== Rnasek – Ribonuclease kappa, Mus musculus ==

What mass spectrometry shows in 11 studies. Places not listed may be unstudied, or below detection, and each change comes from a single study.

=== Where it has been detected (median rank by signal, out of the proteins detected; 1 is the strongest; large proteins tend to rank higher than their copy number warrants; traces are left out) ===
• microglia | #1400 of 6000 (3 studies, 1000 to 2600)
• hypothalamus | #3100 of 6700 (2 studies, 2300 to 3800)
• kidney | #3400 of 7100 (2 studies, 3300 to 3600)

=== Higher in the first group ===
• Myc knockout vs control — splenic follicular B cells from mice, sorted and activated in culture with anti-IgM and IL-4 for 24 h — 2.4-fold (n=3)
• 4 weeks vs 1 week of age — brain of C57BL/6J mice — 2.5-fold (n=9)
• CYLD-deficient vs wild-type, day 3 of reprogramming — mouse embryonic fibroblasts and early iPSC colonies during reprogramming with Yamanaka factors — 2-fold (n=3)
• CYLD-deficient vs wild-type, day 4 of reprogramming — mouse embryonic fibroblasts and early iPSC colonies during reprogramming with Yamanaka factors — 1.5-fold (n=3)
• 4 weeks vs 1 week of age — kidney of C57BL/6J mice — 2.2-fold (n=10)
• APP NL-G-F knock-in vs wild type, 12 months old — CD11b-positive microglia isolated from cerebrum of mice — 1.8-fold (n=3)

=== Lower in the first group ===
• type 2 diabetes (DMSO vehicle) vs healthy control — hippocampus of adult mice — 2.4-fold (n=4)
• CMTR1 conditional knockout (Emx1-Cre) vs wild type — hippocampus of 10-week-old male mice — 1.5-fold (n=4)